# Calcium-transporting ATPase (si:dkey-28b4.8), Danio rerio

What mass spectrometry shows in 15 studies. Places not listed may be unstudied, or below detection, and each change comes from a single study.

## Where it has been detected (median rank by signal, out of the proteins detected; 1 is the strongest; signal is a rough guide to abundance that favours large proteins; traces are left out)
* larval trunk — no. 28 of 5700 (1 study)
* sperm — no. 210 of 4700 (1 study)
* atrium — no. 440 of 5300 (1 study)
* ventricle — no. 540 of 5000 (1 study)
* heart — no. 310 of 1200 (1 study)
* larva — no. 780 of 3700 (2 studies, 330 to 1200)
* PAC2 cells — no. 1300 of 6400 (1 study)
* embryo — no. 1200 of 4600 (2 studies, 59 to 2400)
* tectum and habenula — no. 490 of 720 (1 study)
* gastrointestinal tract — no. 920 of 1700 (1 study)
* eye — no. 1000 of 1700 (2 studies, 210 to 1900)
* liver — no. 2700 of 5200 (1 study)

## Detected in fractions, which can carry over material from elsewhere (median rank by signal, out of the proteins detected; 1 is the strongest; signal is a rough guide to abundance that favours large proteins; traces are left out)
* heart ventricle, decellularized extracellular matrix — no. 92 of 360 (1 study)

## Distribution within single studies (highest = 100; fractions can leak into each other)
* fractions of heart ventricle: decellularized extracellular matrix 100, half-decellularized extracellular matrix 67

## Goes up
* day 28 (late stationary phase) vs day 4 (early exponential phase) [zebrafish PAC2 embryonic cell line cultured cells]: 2.7× (n=3)
* day 18 (early stationary phase) vs day 7 (mid-exponential phase) [zebrafish PAC2 embryonic cell line cultured cells]: 2.5× (n=3)

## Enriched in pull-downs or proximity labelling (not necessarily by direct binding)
* fully decellularized vs native whole ventricles [ventricles of adult zebrafish hearts]: quantified only in fully decellularized (n=3)
* half-decellularized vs native whole ventricles [ventricles of adult zebrafish hearts]: quantified only in half decellularized (n=3)